Title: NCL Nucleolin, Macaca mulatta [H9H3Z4]

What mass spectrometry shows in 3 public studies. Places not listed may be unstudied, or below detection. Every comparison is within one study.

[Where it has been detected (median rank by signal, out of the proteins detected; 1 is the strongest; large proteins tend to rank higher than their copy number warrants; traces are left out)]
• thymus	no. 68 of 6800 (1 study)
• spleen	no. 95 of 6400 (1 study)
• pituitary gland	no. 130 of 7200 (1 study)
• ovary	no. 110 of 4400 (1 study)
• fallopian tube	no. 140 of 6400 (1 study)
• adrenal gland	no. 210 of 7100 (1 study)
• duodenum	no. 230 of 5900 (1 study)
• uterus	no. 220 of 4800 (1 study)
• thyroid gland	no. 270 of 5000 (1 study)
• skin of back	no. 310 of 5300 (1 study)
• lung	no. 360 of 6200 (1 study)
• pancreas	no. 350 of 5300 (1 study)
• facial skin	no. 340 of 3400 (1 study)
• liver	no. 480 of 4900 (1 study)
• kidney	no. 550 of 5900 (1 study)
• supramarginal gyrus	no. 670 of 6200 (1 study)
• carotid artery	no. 620 of 4500 (1 study)
• frontal pole	no. 1100 of 6000 (1 study)
• hypothalamus	no. 1100 of 6100 (1 study)
• entorhinal cortex	no. 630 of 1300 (1 study)
• primary visual cortex	no. 720 of 1200 (1 study)

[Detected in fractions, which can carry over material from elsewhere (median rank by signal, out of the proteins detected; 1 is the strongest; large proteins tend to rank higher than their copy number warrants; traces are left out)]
• prefrontal cortex, heat-stable fraction	no. 45 of 1200 (1 study)